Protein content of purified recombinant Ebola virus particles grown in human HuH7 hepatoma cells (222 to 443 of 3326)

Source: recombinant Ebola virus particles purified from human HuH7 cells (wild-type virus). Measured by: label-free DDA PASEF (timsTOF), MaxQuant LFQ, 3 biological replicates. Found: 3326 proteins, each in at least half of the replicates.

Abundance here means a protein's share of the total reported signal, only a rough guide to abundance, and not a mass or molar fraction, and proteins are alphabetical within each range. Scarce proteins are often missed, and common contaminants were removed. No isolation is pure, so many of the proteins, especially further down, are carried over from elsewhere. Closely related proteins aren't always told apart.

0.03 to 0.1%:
gene	protein	usual location
AAAS	Aladin	nucleus and nuclear pore complex
ABCF1	ATP-binding cassette sub-family F member 1	cytoplasm and nucleus
ABCF2	ATP-binding cassette sub-family F member 2	
ACLY	ATP-citrate synthase	cytoplasm and cytosol
ACSL3	Fatty acid CoA ligase Acsl3	mitochondrion and peroxisome
ACTN4	Alpha-actinin-4	nucleus and cytoplasm
ACTR1A	Alpha-centractin	cytoplasm and cytoskeleton
ACTR2	Actin-related protein 2	cytoplasm and cytoskeleton
AHNAK	Neuroblast differentiation-associated protein AHNAK	nucleus
ALDOA	Fructose-bisphosphate aldolase A	cytoplasm and myofibril
ANPEP	Aminopeptidase N	cell membrane
ARF6	ADP-ribosylation factor 6	cytoplasm and cytosol
ATIC	Bifunctional purine biosynthesis protein ATIC	cytoplasm and cytosol
ATP1B3	Sodium/potassium-transporting ATPase subunit beta-3	apical cell membrane and basolateral cell membrane
ATP2A2	Sarcoplasmic/endoplasmic reticulum calcium ATPase 2	endoplasmic reticulum and sarcoplasmic reticulum membrane
BZW2	eIF5-mimic protein 1	cytoplasm
CALM3/CALM2/CALM1	Calmodulin-3	cytoplasm and cytoskeleton
CCDC50	Coiled-coil domain-containing protein 50	cytoplasm
CCT5	T-complex protein 1 subunit epsilon	cytoplasm and cytoskeleton
CCT7	T-complex protein 1 subunit eta	cytoplasm
CDK1	Cyclin-dependent kinase 1	nucleus and cytoplasm
CEMIP2	Cell surface hyaluronidase CEMIP2	cell membrane
CHMP4B	Charged multivesicular body protein 4b	cytoplasm and cytosol
CLDN6	Claudin-6	cell junction and tight junction
COPA	Coatomer subunit alpha	cytoplasm and Golgi
COPB1	Coatomer subunit beta	cytoplasm and Golgi
COPB2	Coatomer subunit beta'	cytoplasm and cytosol
CPNE1	Copine-1	nucleus and cytoplasm
CS	Citrate synthase, mitochondrial	mitochondrion
CYB5R3	NADH-cytochrome b5 reductase 3	endoplasmic reticulum and mitochondrion
DAD1	Dolichyl-diphosphooligosaccharide--protein glycosyltransferase subunit DAD1	endoplasmic reticulum
DARS1	Aspartate--tRNA ligase, cytoplasmic	cytoplasm and cytosol
DDX21	Nucleolar RNA helicase 2	nucleus and nucleolus
DDX5	Probable ATP-dependent RNA helicase DDX5	nucleus and nucleolus
DHX15	ATP-dependent RNA helicase DHX15	nucleus and nucleolus
DHX9	ATP-dependent RNA helicase A	nucleus and nucleoplasm
DNAJA1	DnaJ homolog subfamily A member 1	membrane and cytoplasm
DNAJB6	DnaJ homolog subfamily B member 6	cytoplasm and perinuclear region
DSTN	Destrin	
DYNC1H1	Cytoplasmic dynein 1 heavy chain 1	cytoplasm and cytoskeleton
EEF1D	Elongation factor 1-delta	nucleus
EFTUD2	116 kDa U5 small nuclear ribonucleoprotein component	nucleus
EIF3A	Eukaryotic translation initiation factor 3 subunit A	cytoplasm
EIF3C/EIF3CL	Eukaryotic translation initiation factor 3 subunit C	cytoplasm
EIF4A3	Eukaryotic initiation factor 4A-III	nucleus and cytoplasm
EIF4G1	Eukaryotic translation initiation factor 4 gamma 1	cytoplasm and nucleus
ELP1	Elongator complex protein 1	cytoplasm and nucleus
EPHA2	Ephrin type-A receptor 2	cell membrane and cell projection
EPS8	Epidermal growth factor receptor kinase substrate 8	cytoplasm and cell cortex
ERP29	Endoplasmic reticulum resident protein 29	endoplasmic reticulum and melanosome
ETFB	Electron transfer flavoprotein subunit beta	mitochondrion
F11R	Junctional adhesion molecule A	cell junction and tight junction
FDFT1	Squalene synthase	endoplasmic reticulum
FEN1	Flap endonuclease 1	nucleus and nucleolus
FLNA	Filamin-A	cytoplasm and cell cortex
FN1	Fibronectin	secreted and extracellular space
FXR1	RNA-binding protein FXR1	cytoplasm and cytoplasmic ribonucleoprotein granule
GALNT4	Polypeptide N-acetylgalactosaminyltransferase 4	Golgi
GANAB	Neutral alpha-glucosidase AB	endoplasmic reticulum and Golgi
GFPT1	Glutamine--fructose-6-phosphate aminotransferase [isomerizing] 1	
GLUD1	Glutamate dehydrogenase 1, mitochondrial	mitochondrion and endoplasmic reticulum
GNAI3	Guanine nucleotide-binding protein G(i) subunit alpha-3	cytoplasm and cell membrane
GNB1	Guanine nucleotide-binding protein G(I)/G(S)/G(T) subunit beta-1	
GSTP1	Glutathione S-transferase P	cytoplasm and mitochondrion
H2AZ2/H2AZ1	Histone H2A.V	nucleus and chromosome
HACD3	Very-long-chain (3R)-3-hydroxyacyl-CoA dehydratase 3	endoplasmic reticulum
HMGCS1	Hydroxymethylglutaryl-CoA synthase, cytoplasmic	cytoplasm
HNRNPA1/HNRNPA1L2	Heterogeneous nuclear ribonucleoprotein A1	nucleus and cytoplasm
HNRNPA3	Heterogeneous nuclear ribonucleoprotein A3	nucleus
HSD17B4	Peroxisomal multifunctional enzyme type 2	peroxisome
IARS1	Isoleucine--tRNA ligase, cytoplasmic	cytoplasm and cytosol
IGF2BP3	Insulin-like growth factor 2 mRNA-binding protein 3	nucleus and cytoplasm
ITGAV	Integrin alpha-V	cell membrane and cell junction
KPNA2	Importin subunit alpha-1	cytoplasm and nucleus
LARP1	La-related protein 1	cytoplasm and cytoplasmic granule
LIN28B	Protein lin-28 homolog B	nucleus and nucleolus
LRBA	Lipopolysaccharide-responsive and beige-like anchor protein	cell membrane and endoplasmic reticulum
LSG1	Large subunit GTPase 1 homolog	cytoplasm and endoplasmic reticulum
LYPLA1	Acyl-protein thioesterase 1	cytoplasm and cell membrane
MARS1	Methionine--tRNA ligase, cytoplasmic	cytoplasm and cytosol
MATR3	Matrin-3	nucleus
MCM3	DNA replication licensing factor MCM3	nucleus and chromosome
MCM4	DNA replication licensing factor MCM4	nucleus and chromosome
MCM5	DNA replication licensing factor MCM5	nucleus and chromosome
MCM7	DNA replication licensing factor MCM7	nucleus and chromosome
METAP2	Methionine aminopeptidase 2	cytoplasm
MTTP	Microsomal triglyceride transfer protein large subunit	endoplasmic reticulum and Golgi
MYH10	Myosin-10	cell projection and lamellipodium
MYL12A	Myosin regulatory light chain 12A	
MYL6	Myosin light polypeptide 6	
MYO1B	Unconventional myosin-Ib	
NME2/NME2P1	Nucleoside diphosphate kinase B	cytoplasm and cell projection
NPC1	NPC intracellular cholesterol transporter 1	late endosome membrane and lysosome
NT5E	5'-nucleotidase	cell membrane
OCRL	Inositol polyphosphate 5-phosphatase OCRL	cytoplasmic vesicle and phagosome membrane
PDLIM5	PDZ and LIM domain protein 5	postsynaptic density and presynapse
PHB1	Prohibitin 1	mitochondrion and nucleus
PHB2	Prohibitin-2	mitochondrion and cytoplasm
PPP1CA	Serine/threonine-protein phosphatase PP1-alpha catalytic subunit	cytoplasm and nucleus
PRDX4	Peroxiredoxin-4	cytoplasm and endoplasmic reticulum
PRPF19	Pre-mRNA-processing factor 19	nucleus and nucleoplasm
PRPF8	Pre-mRNA-processing-splicing factor 8	nucleus
PSMC1	26S proteasome regulatory subunit 4	cytoplasm and nucleus
PSMC2	26S proteasome regulatory subunit 7	cytoplasm
PSMC6	26S proteasome regulatory subunit 10B	cytoplasm and nucleus
PSMD1	26S proteasome non-ATPase regulatory subunit 1	
PSMD14	26S proteasome non-ATPase regulatory subunit 14	
PSMD3	26S proteasome non-ATPase regulatory subunit 3	
PTGES3	Prostaglandin E synthase 3	cytoplasm
RAB10	Ras-related protein Rab-10	cytoplasmic vesicle membrane and Golgi
RAB5C	Ras-related protein Rab-5C	cell membrane and early endosome membrane
RAC1/RAC2	Ras-related C3 botulinum toxin substrate 1	cell membrane and melanosome
RALY	RNA-binding protein Raly	nucleus
RARS1	Arginine--tRNA ligase, cytoplasmic	cytoplasm and cytosol
RPL10A	Large ribosomal subunit protein uL1	cytoplasm
RPL38	Large ribosomal subunit protein eL38	cytoplasm
RPS15	Small ribosomal subunit protein uS19	cytoplasm
RPS19	Small ribosomal subunit protein eS19	cytoplasm and nucleus
RPS6KA3	Ribosomal protein S6 kinase alpha-3	nucleus and cytoplasm
RTCB	RNA-splicing ligase RtcB homolog	nucleus and cytoplasm
RUVBL1	RuvB-like 1	nucleus and nucleoplasm
RUVBL2	RuvB-like 2	nucleus and nucleoplasm
SCARB1	Scavenger receptor class B member 1	cell membrane and membrane
SDCBP	Syntenin-1	cell junction and focal adhesion
SFPQ	Splicing factor, proline- and glutamine-rich	nucleus and cytoplasm
SHMT2	Serine hydroxymethyltransferase, mitochondrial	mitochondrion and cytoplasm
SLC25A5	ADP/ATP translocase 2	mitochondrion and membrane
SLC25A6	ADP/ATP translocase 3	mitochondrion and membrane
SLC2A1	Solute carrier family 2, facilitated glucose transporter member 1	cell membrane and melanosome
SND1	Staphylococcal nuclease domain-containing protein 1	cytoplasm and nucleus
SNRPE	Small nuclear ribonucleoprotein E	cytoplasm and cytosol
SPTBN1	Spectrin beta chain, non-erythrocytic 1	cytoplasm and cytoskeleton
SRP14	Signal recognition particle 14 kDa protein	cytoplasm
SRP72	Signal recognition particle subunit SRP72	cytoplasm and endoplasmic reticulum
SRSF1	Serine/arginine-rich splicing factor 1	cytoplasm and nucleus
SSR4	Translocon-associated protein subunit delta	endoplasmic reticulum
SURF4	Surfeit locus protein 4	endoplasmic reticulum and Golgi
SYPL1	Synaptophysin-like protein 1	cytoplasmic vesicle membrane and melanosome
TAPT1	Transmembrane anterior posterior transformation protein 1 homolog	cytoplasm and cytoskeleton
TBC1D4	TBC1 domain family member 4	cytoplasm
TCP1	T-complex protein 1 subunit alpha	cytoplasm and cytosol
TMED9	Transmembrane emp24 domain-containing protein 9	endoplasmic reticulum and Golgi
TOM1L1	TOM1-like protein 1	Golgi and endosome membrane
TRIM28	Transcription intermediary factor 1-beta	nucleus
TSG101	Tumor susceptibility gene 101 protein	cytoplasm and early endosome membrane
TUFM	Elongation factor Tu, mitochondrial	mitochondrion
TXNL1	Thioredoxin-like protein 1	cytoplasm and nucleus
U2AF1/U2AF1L4	Splicing factor U2AF 35 kDa subunit	nucleus
U2AF2	Splicing factor U2AF 65 kDa subunit	nucleus
VARS1	Valine--tRNA ligase	
VCP	Transitional endoplasmic reticulum ATPase	cytoplasm and cytosol
VDAC1	Non-selective voltage-gated ion channel VDAC1	mitochondrion and cell membrane
VDAC2	Non-selective voltage-gated ion channel VDAC2	mitochondrion and membrane
XRCC5	X-ray repair cross-complementing protein 5	nucleus and nucleolus
XRN2	5'-3' exoribonuclease 2	nucleus and nucleolus

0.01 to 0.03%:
gene	name	usual location
ABCE1	ATP-binding cassette sub-family E member 1	cytoplasm and mitochondrion
AIMP1	Aminoacyl tRNA synthase complex-interacting multifunctional protein 1	nucleus and cytoplasm
AKR1C1	Aldo-keto reductase family 1 member C1	cytoplasm and cytosol
ALDH1A1	Aldehyde dehydrogenase 1A1	cytoplasm and cytosol
APRT	Adenine phosphoribosyltransferase	cytoplasm
ARPC4	Actin-related protein 2/3 complex subunit 4	cytoplasm and cytoskeleton
ATP5PO	ATP synthase peripheral stalk subunit OSCP, mitochondrial	mitochondrion
CAMK2D	Calcium/calmodulin-dependent protein kinase type II subunit delta	cell membrane and sarcolemma
CFL2	Cofilin-2	nucleus and cytoplasm
CIT	Citron Rho-interacting kinase	cytoplasm
CLU	Clusterin	secreted and cytoplasm
COPG1	Coatomer subunit gamma-1	cytoplasm and Golgi
CSE1L	Exportin-2	cytoplasm and nucleus
DPP4	Dipeptidyl peptidase 4	secreted and cell membrane
EGFR	Epidermal growth factor receptor	cell membrane and endoplasmic reticulum
EIF3B	Eukaryotic translation initiation factor 3 subunit B	cytoplasm and stress granule
EIF3D	Eukaryotic translation initiation factor 3 subunit D	cytoplasm
EIF3E	Eukaryotic translation initiation factor 3 subunit E	cytoplasm and nucleus
EIF3L	Eukaryotic translation initiation factor 3 subunit L	cytoplasm
ERLIN2	Erlin-2	endoplasmic reticulum
ETFA	Electron transfer flavoprotein subunit alpha, mitochondrial	mitochondrion
FBL	rRNA 2'-O-methyltransferase fibrillarin	nucleus and nucleolus
GFM1	Elongation factor G, mitochondrial	mitochondrion
H1-1	Histone H1.1	nucleus and chromosome
HNRNPA2B1	Heterogeneous nuclear ribonucleoproteins A2/B1	nucleus and nucleoplasm
HSD17B11	Estradiol 17-beta-dehydrogenase 11	endoplasmic reticulum and lipid droplet
HSPG2	Basement membrane-specific heparan sulfate proteoglycan core protein	secreted and extracellular space
IPO4	Importin-4	cytoplasm and nucleus
ITGA1	Integrin alpha-1	membrane
LAMP2	Lysosome-associated membrane glycoprotein 2	lysosome and endosome membrane
LARS1	Leucine--tRNA ligase, cytoplasmic	cytoplasm
LMAN1	Protein ERGIC-53	endoplasmic reticulum and Golgi
LRPPRC	Leucine-rich PPR motif-containing protein, mitochondrial	mitochondrion and nucleus
MACROH2A1	Core histone macro-H2A.1	nucleus and chromosome
MGST2	Microsomal glutathione S-transferase 2	endoplasmic reticulum and microsome membrane
NCL	Nucleolin	nucleus and nucleolus
NOP58	Nucleolar protein 58	nucleus and nucleolus
PA2G4	Proliferation-associated protein 2G4	cytoplasm and nucleus
PAICS	Bifunctional phosphoribosylaminoimidazole carboxylase/phosphoribosylaminoimidazole succinocarboxamide synthetase	
PC	Pyruvate carboxylase, mitochondrial	mitochondrion
PDIA6	Protein disulfide-isomerase A6	endoplasmic reticulum and cell membrane
PGAM1	Phosphoglycerate mutase 1	
PRKCSH	Glucosidase 2 subunit beta	endoplasmic reticulum
PRMT1	Protein arginine N-methyltransferase 1	nucleus and nucleoplasm
PROM1	Prominin-1	apical cell membrane and cell projection
PSMC5	26S proteasome regulatory subunit 8	cytoplasm and nucleus
QARS1	Glutamine--tRNA ligase	cytoplasm and cytosol
RAB1A	Ras-related protein Rab-1A	Golgi and endoplasmic reticulum
RAB2A	Ras-related protein Rab-2A	endoplasmic reticulum and melanosome
RBM39	RNA-binding protein 39	nucleus
SMN1	Survival motor neuron protein	nucleus and gem
SNRNP200	U5 small nuclear ribonucleoprotein 200 kDa helicase	nucleus
SNRPD3	Small nuclear ribonucleoprotein Sm D3	cytoplasm and cytosol
SPTAN1	Spectrin alpha chain, non-erythrocytic 1	cytoplasm and cytoskeleton
SQSTM1	Sequestosome-1	cytoplasmic vesicle and autophagosome
SRSF11	Serine/arginine-rich splicing factor 11	nucleus
SRSF9	Serine/arginine-rich splicing factor 9	nucleus
SSBP1	Single-stranded DNA-binding protein, mitochondrial	mitochondrion
SSRP1	FACT complex subunit SSRP1	nucleus and nucleolus
STIP1	Stress-induced-phosphoprotein 1	cytoplasm and nucleus
TFIP11	Tuftelin-interacting protein 11	cytoplasm and nucleus
TMED10	Transmembrane emp24 domain-containing protein 10	endoplasmic reticulum and Golgi
TPI1	Triosephosphate isomerase	cytoplasm
UBA1	Ubiquitin-like modifier-activating enzyme 1	cytoplasm and mitochondrion
UTRN	Utrophin	postsynaptic cell membrane and cytoplasm
VIL1	Villin-1	cytoplasm and cytoskeleton
VPS28	Vacuolar protein sorting-associated protein 28 homolog	cell membrane and late endosome membrane